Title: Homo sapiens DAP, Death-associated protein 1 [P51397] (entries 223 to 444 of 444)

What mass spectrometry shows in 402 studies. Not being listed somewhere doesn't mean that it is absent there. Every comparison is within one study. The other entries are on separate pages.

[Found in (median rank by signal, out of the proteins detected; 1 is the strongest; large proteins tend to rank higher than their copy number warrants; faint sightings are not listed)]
- DLD-1 cells — no. 4300 of 9300 (2 studies, 3900 to 4700)
- transplanted colon organoids — no. 3600 of 6700 (1 study)
- HEK293T cells — no. 3900 of 7600 (5 studies, 1100 to 5100)
- SW480 cells — no. 3600 of 6700 (6 studies, 2400 to 4500)
- EA.hy926 cells — no. 3900 of 7900 (2 studies, 3700 to 4100)
- cardiac organoids — no. 3600 of 6600 (1 study)
- Ramos cells — no. 3700 of 6800 (1 study)
- T-REx-293 cells — no. 4200 of 8900 (1 study)
- OCI-Ly1 cells — no. 4000 of 7900 (1 study)
- 22Rv1 cells — no. 3500 of 6200 (2 studies, 2600 to 4500)
- SNU-C5 cells (Homo sapiens with Escherichia coli) — no. 4300 of 9100 (1 study)
- right atrium — no. 3300 of 5200 (2 studies, 3000 to 3500)
- iPSC-derived astrocytes — no. 3300 of 5200 (1 study)
- OVSAHO cells — no. 3200 of 5000 (1 study)
- lentoid bodies — no. 4300 of 8700 (1 study)
- MRC-5 cells (Homo sapiens with Simian adenovirus Y25 with Severe acute respiratory syndrome coronavirus 2) — no. 3500 of 5900 (1 study)
- IMR-90 cells — no. 4300 of 8500 (1 study)
- urothelial cells — no. 4000 of 7500 (1 study)
- retinal pigment epithelium — no. 3900 of 7100 (1 study)
- urothelial cells (Homo sapiens with BK polyomavirus) — no. 4100 of 7500 (1 study)
- Calu-3 cells (Homo sapiens with Severe acute respiratory syndrome coronavirus 2) — no. 4100 of 7500 (2 studies, 3400 to 4800)
- induced pluripotent stem cells — no. 4000 of 7200 (3 studies, 3100 to 5300)
- SNU-C5 cells — no. 4200 of 8000 (1 study)
- kidney tubular epithelial cells — no. 4600 of 9200 (1 study)
- SUM159PT cells — no. 3600 of 5600 (1 study)
- jejunal enterocytes — no. 3700 of 6200 (1 study)
- neutrophils — no. 3400 of 5000 (1 study)
- cancer-associated fibroblasts — no. 3800 of 6400 (1 study)
- BT-474 cells — no. 3700 of 6100 (3 studies, 2900 to 4000)
- JeKo-1 cells — no. 3600 of 5500 (1 study)
- bone marrow mesenchymal stem cells — no. 4000 of 7100 (1 study)
- cancer cell lines — no. 3900 of 6600 (1 study)
- microglia — no. 4100 of 7200 (1 study)
- NALM-6 cells — no. 4400 of 8100 (1 study)
- CD4+ T cells — no. 4300 of 7700 (1 study)
- liver — no. 3600 of 5300 (5 studies, 2000 to 3800)
- left atrium — no. 3600 of 5300 (1 study)
- LNCaP cells — no. 4700 of 8800 (1 study)
- breast — no. 3900 of 5900 (1 study)
- DKFZ-BT40 cells — no. 3800 of 5600 (1 study)
- kidney cortex — no. 4000 of 6200 (1 study)
- synovial membrane — no. 4300 of 7000 (1 study)
- A549-hACE2 cells — no. 4200 of 6700 (1 study)
- A549-hACE2 cells (Homo sapiens with Severe acute respiratory syndrome coronavirus 2) — no. 4200 of 6700 (1 study)
- Huh7 cells (Homo sapiens with MERS coronavirus) — no. 4300 of 6900 (1 study)
- pericytes (Homo sapiens with Human immunodeficiency virus 1 with Severe acute respiratory syndrome coronavirus 2) — no. 4200 of 6500 (1 study)
- SK-MEL-2 cells — no. 4200 of 6600 (1 study)
- iPSC-derived microglia — no. 4300 of 6700 (2 studies, 4200 to 4300)
- liver metastasis — no. 4400 of 7000 (1 study)
- dermal microvascular endothelial cells — no. 4200 of 6500 (1 study)
- jejunal mucosa — no. 4200 of 6400 (1 study)
- 1BR3-hTERT cells — no. 4600 of 7400 (1 study)
- SW620 cells — no. 4400 of 6800 (3 studies, 3800 to 4600)
- pericytes (Homo sapiens with Severe acute respiratory syndrome coronavirus 2) — no. 4300 of 6500 (1 study)
- HAP1 cells — no. 4400 of 6700 (4 studies, 1700 to 5200)
- neural progenitor cells — no. 4600 of 7300 (3 studies, 850 to 5100)
- iPSC-derived cardiac cells — no. 4500 of 6800 (1 study)
- LNCaP AI cells — no. 4500 of 6700 (1 study)
- osteosarcoma cells — no. 4600 of 7100 (1 study)
- tumor — no. 4400 of 6200 (1 study)
- T-ALL cells — no. 4800 of 7500 (1 study)
- giant cell tumor of bone cells — no. 4700 of 7000 (1 study)
- osteoblasts — no. 4700 of 7100 (1 study)
- iPSC-derived neural cells — no. 5100 of 8300 (1 study)
- liver sinusoidal endothelial cells — no. 4700 of 6800 (1 study)
- A549 cells (Homo sapiens with Influenza A virus) — no. 5300 of 8600 (1 study)
- iPSC-derived neuronal cells — no. 5100 of 7600 (1 study)
- LM2 cells — no. 5100 of 7400 (1 study)

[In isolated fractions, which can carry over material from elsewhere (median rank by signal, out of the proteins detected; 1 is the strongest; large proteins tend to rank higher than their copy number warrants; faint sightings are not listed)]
- UL3 cells, acid-soluble proteins — no. 27 of 340 (1 study)
- fibroblasts, cytosol (Homo sapiens with Murine respirovirus) — no. 860 of 5900 (1 study)
- fibroblasts, cytosol — no. 930 of 6100 (1 study)
- iPSC-derived astrocytes, culture medium — no. 720 of 3100 (1 study)

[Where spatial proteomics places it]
- cytosol — U2OS cells, NCI-H2009 cells, HEK293 cells, iNeurons
- cytosol, including cytoskeleton — HCC827 cells, MCF7 cells, NCI-H322 cells

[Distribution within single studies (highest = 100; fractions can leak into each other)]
- haematopoietic and lymphoid cancer cell lines 100, large intestine cancer cell lines 68, stomach cancer cell lines 65, urinary tract cancer cells 64, down to upper aerodigestive tract cancer cell lines 22
- HCC70 cells 100, HCC1937 cells 71, SK-BR-3 cells 64, MCF7 cells 56, down to LCC2 cells 39
- BT-20 cells 100, HCC1419 cells 75, T47D cells 73, MDA-MB-157 cells 71, down to CAL-51 cells 46
- foreskin fibroblasts 100, embryoid bodies 73, embryonic stem cells 54
- foreskin fibroblasts 100, embryoid bodies 53, embryonic stem cells 32
- OCI-AML3 cells 100, MM1 cells 81, PL-21 cells 70, MM6 cells 66, down to HL-60 cells 14
- COG-LL-394h cells 100, MHH-CALL-4 cells 86, TMD5 cells 74, COG-LL-355h cells 70, down to MOLT-16 cells 43
- SK-N-AS cells 100, Jurkat cells 42, HEK293T cells 24, CAL-33 cells 17
- SK-MEL-147 cells 100, NCI-H1975 cells 53, K562 cells 47, NCI-H2030 cells 45, down to SK-MEL-2 cells 17
- HPAC cells 100, AsPC-1 cells 48, PANC-1 cells 39, SW1990 cells 18, down to MIA PaCa-2 cells 12
- pancreatic stellate cells 100, PANC-1 and stellate cell co-culture 77, PANC-1 cells 43
- KURAMOCHI cells 100, CaOV3 cells 38, ES-2 cells 31, OVSAHO cells 29, down to IGROV1 cells 10
- MDA-MB-231 cells 100, MCF10A cells 49, BT-549 cells 39

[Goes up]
- TGS1 knockdown vs control shRNA — human acute myeloid leukaemia cells — 2.4-fold (n=3)
- subarachnoid hemorrhage vs control — cerebrospinal fluid from human patients — 1.3-fold (n=4)
- embryoid body differentiation vs undifferentiated stem cells — embryoid bodies differentiated from human H9 embryonic stem cells vs human H9 embryonic stem cells — 1.3-fold (n=3)
- embryoid body differentiation vs undifferentiated stem cells — embryoid bodies differentiated from human HS980 embryonic stem cells vs human HS980 embryonic stem cells — 1.6-fold (n=3)
- YRDC knockdown vs control knockdown, both in high threonine medium — human GSC456 glioblastoma stem cells — 1.5-fold (n=4)
- auxin-induced UPF1 depletion (15 h) vs DMSO — human HCT116 cells with auxin-inducible degron-tagged UPF1 — 1.8-fold (n=5)
- auxin-induced UPF1 depletion (18 h) vs DMSO — human HCT116 cells with auxin-inducible degron-tagged UPF1 — 1.8-fold (n=5)
- auxin-induced UPF1 depletion (24 h) vs DMSO — human HCT116 cells with auxin-inducible degron-tagged UPF1 — 2.4-fold (n=4)
- FLAG-UPF3A overexpression vs wild type — human HEK293 cells — quantified only in UPF3A overexpression (n=4)
- venetoclax-azacitidine resistant subline vs parental — human HL-60 acute myeloid leukemia cells — 1.7-fold (n=4)
- sodium butyrate (0.5 mM, 5 days) vs undifferentiated — human HL-60 clone 15 cells — 2-fold (n=4)
- Inflachromene (5 days) vs untreated — proliferative early-passage human IMR90 lung fibroblasts — 1.8-fold (n=3)
- differentiation time point 10 vs time point 1 — human iPSC-derived NGN2-induced glutamatergic neurons — 7-fold (n=2)
- day 1 vs day 0 of neuronal differentiation — H9 human embryonic stem cells differentiating into induced neurons by NGN2 induction — 1.6-fold (n=2)
- day 2 vs day 0 of neuronal differentiation — H9 human embryonic stem cells differentiating into induced neurons by NGN2 induction — 2.4-fold (n=2)
- day 4 vs day 0 of neuronal differentiation — H9 human embryonic stem cells differentiating into induced neurons by NGN2 induction — 2.1-fold (n=2)
- day 6 vs day 0 of neuronal differentiation — H9 human embryonic stem cells differentiating into induced neurons by NGN2 induction — 2.4-fold (n=2); this study has 3 more such comparisons
- day 17 of differentiation vs day 0 — human induced pluripotent stem cells differentiated into keratinocytes in culture — 2.5-fold (n=5)
- day 4 of differentiation vs day 0 iPSCs — human Ff-I01 iPSCs differentiated into hepatocyte-like cells in 2D culture — 4.7-fold (n=2)
- day 7 of differentiation vs day 0 iPSCs — human Ff-I01 iPSCs differentiated into hepatocyte-like cells in 2D culture — 4.1-fold (n=3)
- day 9 of differentiation vs day 0 iPSCs — human Ff-I01 iPSCs differentiated into hepatocyte-like cells in 2D culture — 3.1-fold (n=3)
- day 11 of differentiation vs day 0 iPSCs — human Ff-I01 iPSCs differentiated into hepatocyte-like cells in 2D culture — 3.9-fold (n=3); this study has 3 more such comparisons
- chronic BRAF-inhibitor resistant vs parental, both DMSO-treated — human K029A melanoma cells — 3.4-fold (n=3)
- ATP6V1E1 knockdown vs non-targeting control — lysosomes isolated by Lyso-IP from human K562 CRISPRi cells (total lysosomal extract) — 1.8-fold (n=3)
- apalutamide-resistant vs parental — human LNCaP prostate cancer cells grown as 3D organoids in matrix — 2-fold (n=4)
- 10 nM R1881 vs ethanol vehicle — human LNCaP cells grown in charcoal-stripped serum medium — 2.3-fold (n=3)
- TGF-β1 (10 days) vs untreated — human MCF10A cells — 1.7-fold (n=2)
- long-term estrogen-deprived (LTED) vs parental, both serum-starved and unstimulated — human MCF7 breast cancer cells — 1.9-fold (n=3)
- long-term estrogen-deprived (LTED) cells in their own estrogen-free medium vs parental cells in normal medium — human MCF7 breast cancer cells — 2.3-fold (n=3)
- long-term estrogen deprivation vs parental regular medium — human MCF7 breast cancer cells — 1.7-fold (n=3)
- palbociclib (7 days) vs DMSO, in serum-containing medium — human MDA-MB-231 breast cancer cells — 1.5-fold (n=2)
- palbociclib (7 days) vs DMSO, serum-free medium for the last 24 h — human MDA-MB-231 breast cancer cells — 1.7-fold (n=3)
- palbociclib (7 days) vs DMSO — serum-free culture medium of human MDA-MB-231 breast cancer cells — 1.7-fold (n=3)
- Melbourne Medium vs conventional DMEM, both in 2D culture — human MDA-MB-231 breast cancer cells — 1.5-fold (n=4)
- MDA-MB-231 triple-negative breast cancer cells vs non-tumorigenic MCF-10A cells — human MDA-MB-231 breast cancer cells vs human MCF-10A breast epithelial cells — 2-fold (n=9)
- formalin-fixed paraffin-embedded vs fresh frozen preservation — WHO grade I meningioma tumour tissue from patients — 1.7-fold (n=8)
- wild-type COX4I1 cDNA vs empty vector — mitochondria isolated from COX4I1-knockout human MOLM-13 leukemia cells — 1.9-fold (n=3)
- ALKAL2 with lorlatinib vs ALKAL2 alone, 24 h — human NB1 neuroblastoma cells — 2-fold (n=2)
- MEK inhibitor (72 h) vs DMSO — human high-grade serous ovarian cancer cells — 2-fold (n=3)
- JWJ-01-306 (3 days) vs DMSO — human pancreatic ductal adenocarcinoma cells — 1.6-fold (n=3)
- JWJ-01-306 (5 days) vs DMSO — human pancreatic ductal adenocarcinoma cells — 2.1-fold (n=3)
- day 3 vs day 0 of neuronal induction, 2D culture — human ReNcell neural stem cells differentiated into neurons — 1.4-fold (n=2)
- day 8 vs day 0 of neuronal induction, 2D culture — human ReNcell neural stem cells differentiated into neurons — 1.7-fold (n=2)
- day 18 vs day 0 of neuronal induction, 2D culture — human ReNcell neural stem cells differentiated into neurons — 1.5-fold (n=2)
- 10 µM TBBPA vs DMSO (8 days) — in vitro differentiated human SGBS adipocytes — 2.7-fold (n=4)
- CDS2 knockout vs control sgRNA — human SK-MEL-2 melanoma cells — 1.5-fold (n=4)
- 500 nM decitabine vs untreated — human SKOV3-IP1 ovarian cancer cells — 2.2-fold (n=3)
- 4 days vs 0 min of differentiation — human pluripotent stem cells differentiating into cerebral organoids — 1.6-fold (n=4)
- 8 days vs 0 min of differentiation — human pluripotent stem cells differentiating into cerebral organoids — 1.9-fold (n=4)
- SW620 vs SW480 cells — human SW620 colorectal adenocarcinoma cells vs human SW480 colorectal adenocarcinoma cells — 1.3-fold (n=3)
- PMA-differentiated M0 macrophages vs undifferentiated THP-1 monocytes — PMA-differentiated human THP-1 macrophages vs human THP-1 cells — 1.5-fold (n=3)

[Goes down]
- gefitinib (48 h) vs untreated, both with BCL6 siRNA — human A431 epidermoid carcinoma cells — 1.4-fold (n=3)
- NS1 G184R vs NS1 G184 virus (F103/M106 background) — human A549 cells — 1.6-fold (n=6)
- adrenocortical tumour vs normal adrenal tissue — adrenal gland tissue from children — 1.8-fold (n=32)
- EBV infection (2 days) vs uninfected — primary B cells isolated from human peripheral blood and cultured — 1.7-fold (n=3)
- EBV infection (4 days) vs uninfected — primary B cells isolated from human peripheral blood and cultured — 2.2-fold (n=3)
- EBV infection (7 days) vs uninfected — primary B cells isolated from human peripheral blood and cultured — 2.1-fold (n=3)
- EBV infection (14 days) vs uninfected — primary B cells isolated from human peripheral blood and cultured — 1.6-fold (n=3)
- CHIR99021 vs untreated — concentrated conditioned medium of human bone marrow-derived multipotent stromal cells cultured in serum-free medium — 1.5-fold (n=4)
- CHIR99021 plus IFN-gamma vs untreated — concentrated conditioned medium of human bone marrow-derived multipotent stromal cells cultured in serum-free medium — 1.6-fold (n=4)
- Toxoplasma gondii infection vs uninfected — cultured human cells — quantified only in uninfected (n=6)
- rosiglitazone vs solvent control — adipocytes differentiated in culture from stromal vascular fraction cells of human subcutaneous adipose tissue — 1.9-fold (n=7)
- toxic epidermal necrolysis vs healthy skin — pan-cytokeratin-positive keratinocytes laser-microdissected from FFPE skin biopsies of people — 2.8-fold (n=5)
- MG132 vs DMSO in complete medium — human HEK293T cells — 2.2-fold (n=4)
- MLN4924 vs DMSO in complete medium — human HEK293T cells — 2.1-fold (n=4)
- MG132 vs DMSO in cysteine-free medium — human HEK293T cells — 1.9-fold (n=4)
- HCMV infection (72 h) vs mock, in wild-type cells — human HFF-1 foreskin fibroblasts — 1.8-fold (n=4)
- HCMV infection (48 h) vs mock, in ZAP knockout cells — human HFF-1 foreskin fibroblasts — 2.4-fold (n=4)
- narciclasine (24 h) vs DMSO — human HMC3 microglial cells — 7.2-fold (n=3)
- 6 h (S phase) vs 0 h after release from palbociclib arrest — human hTERT-RPE-1 cells synchronised with palbociclib — 1.4-fold (n=2)
- FAM134A/B/C triple knockout vs wild type — day-12 induced neurons derived from human H9 embryonic stem cells — 1.4-fold (n=3)
- FAM134A/B/C, TEX264 and CCPG1 quintuple knockout vs wild type — day-12 induced neurons derived from human H9 embryonic stem cells — 1.4-fold (n=3)
- ATG12 knockout vs wild type — day-12 induced neurons derived from human H9 embryonic stem cells — 1.7-fold (n=3)
- iPSC 201B7 vs parental dermal fibroblasts — human induced pluripotent stem cells 201B7 vs human dermal fibroblasts HDF1388 in culture — 29-fold (n=3)
- lesional psoriasis skin vs healthy control skin — laser-microdissected inner epidermis (excluding stratum corneum) of human skin biopsies — 1.6-fold (n=8)
- differentiation day 2 (48 h) vs proliferating myoblasts (day -1) — immortalized human KM155C25 skeletal muscle satellite cells — 1.5-fold (n=3)
- differentiation day 3 (72 h) vs proliferating myoblasts (day -1) — immortalized human KM155C25 skeletal muscle satellite cells — 2.1-fold (n=3)
- differentiation day 4 (96 h) vs proliferating myoblasts (day -1) — immortalized human KM155C25 skeletal muscle satellite cells — 2.5-fold (n=3)
- CD44 siRNA knockdown vs control — human MDA-MB-468 breast cancer cells — 1.4-fold (n=3)
- COX4I1 sgRNA vs control sgRNA — mitochondria isolated from human MOLM-13 Cas9-expressing leukemia cells — 1.3-fold (n=3)
- KANSL2 overexpression vs empty-vector control — human NCI-H929 multiple myeloma cells — 1.3-fold (n=4)
- day 18 vs day 0 of neuronal induction, 3D culture — human ReNcell neural stem cells differentiated into neurons — 1.5-fold (n=2)
- differentiated vs undifferentiated, wild type — human SH-SY5Y neuroblastoma cells — 2-fold (n=3)
- retinoic acid in 10% FBS for 6 days vs undifferentiated — human SH-SY5Y neuroblastoma cells — 1.8-fold (n=3)
- 2 days after wounding vs 1 day after wounding — full-thickness skin biopsies from leg wounds of healthy older adults — 1.5-fold (n=14)
- 7 days after wounding vs 1 day after wounding — full-thickness skin biopsies from leg wounds of healthy older adults — 1.5-fold (n=14)
- VZV infection (22 h) vs uninfected — human SK-N-BE2 neuroblastoma cells — quantified only in uninfected (n=4)
- DON plus prostratin vs untreated — human U937 promonocytic cells — 1.5-fold (n=3)
- laminar shear stress vs static — human umbilical vein endothelial cells (HUVEC) cultured under flow or static conditions — 1.6-fold (n=4)
- oscillatory shear stress vs static — human umbilical vein endothelial cells (HUVEC) cultured under flow or static conditions — 1.8-fold (n=4)
- etoposide-resistant WERI-ETOR vs parental WERI-RB1 — human WERI-RB1 retinoblastoma cells — 2-fold (n=5)

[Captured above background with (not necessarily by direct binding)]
- 3D spheres enriched for cancer stem cells vs adherent 2D culture — primary high-grade serous ovarian cancer cells derived from patient ascites and cultured ex vivo — 2.4-fold (n=10)

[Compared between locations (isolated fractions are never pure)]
- nucleus vs cytosol, resting cells — Homo sapiens CD4+ T cells — 3-fold lower (n=3)
- membrane/organelle fraction vs cytosol, resting cells — Homo sapiens CD4+ T cells — 3-fold lower (n=3)
- cultured fibroblasts vs cultured keratinocytes — Homo sapiens — 4.7-fold higher (n=5)
- fibroblasts vs iPSCs — Homo sapiens — 2.8-fold higher (n=3)
- foreskin fibroblasts vs H9 embryonic stem cells — Homo sapiens — 1.8-fold higher (n=3)
- foreskin fibroblasts vs HS980 embryonic stem cells — Homo sapiens — 3-fold higher (n=3)
- HT-29 cells vs iPSCs — Homo sapiens — 2.6-fold higher (n=3)
- KURAMOCHI vs OVSAHO cells — Homo sapiens — 3.4-fold higher (n=6)
- KURAMOCHI vs NIHOVCAR3 cells — Homo sapiens — 8.7-fold higher (n=6)
- KURAMOCHI vs CAOV3 cells — Homo sapiens — 2.6-fold higher (n=6)
- hSYN1::dTomato+ neurons vs SOX2::EGFP+ progenitors at day 40 — Homo sapiens — 1.3-fold lower (n=3)
- hSYN1::dTomato+ neurons vs SOX2::EGFP+ progenitors at day 120 — Homo sapiens — 1.4-fold lower (n=3)
- ductal organoids vs exocrine tissue — Homo sapiens — 3.4-fold lower (n=2)
- fibroblast-like synoviocytes vs mesenchymal stromal cells — Homo sapiens — 1.8-fold lower (n=5)

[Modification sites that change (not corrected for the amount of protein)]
- K20 acetylation (P51397): KANSL2 knockout vs wild type — human JJN3 multiple myeloma cells — 1.9-fold higher (n=4)
- K29 acetylation (P51397): HDAC3 knockout with catalytically inactive HDAC3 vs wild type — human HAP1 cells — 1.9-fold lower (n=3)
- K37 acetylation (P51397): HDAC3 knockout with catalytically inactive HDAC3 vs wild type — human HAP1 cells — 2.1-fold lower (n=3)
- S2 phosphorylation (P51397): 500 nM HSND80 (4 h) vs DMSO — human MDA-MB-231 breast cancer cells — 2.3-fold lower (n=4)
- S2 phosphorylation (P51397): USP7 inhibitor (2 h) vs untreated — human retinal pigment epithelial cells — 2-fold lower (n=3)
- S2 phosphorylation (P51397): USP7 inhibitor (4 h) vs untreated — human retinal pigment epithelial cells — 2.1-fold lower (n=2)
- S2 phosphorylation (P51397): okadaic acid vs untreated — human retinal pigment epithelial cells — 2.4-fold lower (n=3)
- S3 phosphorylation (P51397): HBSS starvation (1 h) vs fed DMEM — human A549 cells — 3.4-fold lower (n=6)
- S3 phosphorylation (P51397): 500 nM HSND80 (24 h) vs DMSO — human MDA-MB-231 breast cancer cells — 1.6-fold lower (n=4)
- S3 phosphorylation (P51397): lapatinib (24 h) vs DMSO — human OE19 oesophageal adenocarcinoma cells — 2.3-fold lower (n=3)
- S3 phosphorylation (P51397): cisplatin for 24 h vs untreated, V5-CT45 cells — human OVCAR5 ovarian cancer cells — 2.5-fold lower (n=4)
- S3 phosphorylation (P51397): SCF (8 min) vs untreated — human skin-derived mast cells cultured from skin — 2.6-fold higher (n=3)
- S3 phosphorylation (P51397): SCF (30 min) vs untreated — human skin-derived mast cells cultured from skin — 6.7-fold higher (n=3)
- S3 phosphorylation (P51397): SCF (8 min) vs untreated — human skin-derived mast cells cultured from foreskin tissue — 4.4-fold higher (n=3)
- S3 phosphorylation (P51397): SCF (30 min) vs untreated — human skin-derived mast cells cultured from foreskin tissue — 6.7-fold higher (n=3)
- S49 phosphorylation (P51397): vvDD-IL2 vaccinia virus infection vs mock — human PANC-1 pancreatic carcinoma cells — 1.8-fold higher (n=4)
- S49 phosphorylation (P51397): 2 µM rosiglitazone vs solvent control — differentiated human SGBS adipocytes at day 12 — quantified only in solvent (n=4)
- S49 phosphorylation (P51397): 8 days vs 0 min of differentiation — human pluripotent stem cells differentiating into cerebral organoids — 1.5-fold higher (n=4)
- S49 phosphorylation (P51397): MRTX1257 (24 h) vs DMSO — human SW837 colorectal cancer cells — 1.4-fold lower (n=4)
- S51 phosphorylation (P51397): CT45 siRNA vs control siRNA, untreated — human 59M ovarian cancer cells — 2.2-fold higher (n=4)
- S51 phosphorylation (P51397): HBSS starvation (1 h) vs fed DMEM — human A549 cells — 2.4-fold higher (n=6)
- S51 phosphorylation (P51397): MRTX1257 (24 h) vs DMSO — human NCI-H358 lung cancer cells — 1.4-fold lower (n=4)
- S51 phosphorylation (P51397): cardiac progenitor cell EVs (30 min) vs PBS — human HMEC-1 microvascular endothelial cells — 3.3-fold higher (n=3)
- S51 phosphorylation (P51397): okadaic acid vs untreated — human retinal pigment epithelial cells — 1.4-fold lower (n=3)
- S51 phosphorylation (P51397): differentiated adipocytes (solvent) vs preadipocytes — differentiated human SGBS adipocytes at day 12 vs human SGBS preadipocytes — 3.6-fold lower (n=4)
- S51 phosphorylation (P51397): 8 days vs 0 min of differentiation — human pluripotent stem cells differentiating into cerebral organoids — 1.5-fold higher (n=4)
- S51 phosphorylation (P51397): MRTX1257 (24 h) vs DMSO — human SW837 colorectal cancer cells — 1.3-fold lower (n=4)
- S91 phosphorylation (P51397): 10% serum (10 min) vs untreated — human HaCaT cells — 11-fold higher (n=4)
- S91 phosphorylation (P51397): 2 µM rosiglitazone vs solvent control — differentiated human SGBS adipocytes at day 12 — 8.4-fold lower (n=4)